# Arabidopsis thaliana BGLU46 Beta-glucosidase 46

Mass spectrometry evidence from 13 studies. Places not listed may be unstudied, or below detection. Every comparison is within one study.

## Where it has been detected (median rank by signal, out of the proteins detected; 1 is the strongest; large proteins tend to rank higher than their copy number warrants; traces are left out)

  root: no. 2400 of 6600 (5 studies, 1500 to 2900)
  shoot: no. 2700 of 6100 (2 studies, 2000 to 3500)
  seedling: no. 2700 of 5600 (4 studies, 1000 to 4100)
  seed: no. 4200 of 7800 (1 study)

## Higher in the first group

  10 mM KNO3 vs 1 mM KNO3, in Col-0 wild type [roots of 11-day-old Arabidopsis thaliana seedlings]: 2.9× (n=4)
  10 mM KNO3 vs 1 mM KNO3, in nlp7 mutant [roots of 11-day-old Arabidopsis thaliana seedlings]: 2.1× (n=4)
  Cvi-0 vs Col-0, imbibed seeds, monosomal fraction [seeds of Arabidopsis thaliana accession Cvi-0 vs seeds of Arabidopsis thaliana accession Col-0]: 3.3× (n=3)
  snap33-1 mutant vs wild type [12-day-old Arabidopsis thaliana seedlings]: 4.4× (n=3)
  carbon starvation vs control with carbon [Arabidopsis thaliana Col-0 plants]: 5.2× (n=4)
  carbon starvation vs control with carbon, in atg5 knockout [Arabidopsis thaliana plants]: 13× (n=4)
  nitrogen starvation vs control with nitrogen, in atg5 knockout [Arabidopsis thaliana plants]: 2× (n=4)
  carbon starvation vs control with carbon, in atg7 knockout [Arabidopsis thaliana plants]: 12× (n=4); this study has 3 more such comparisons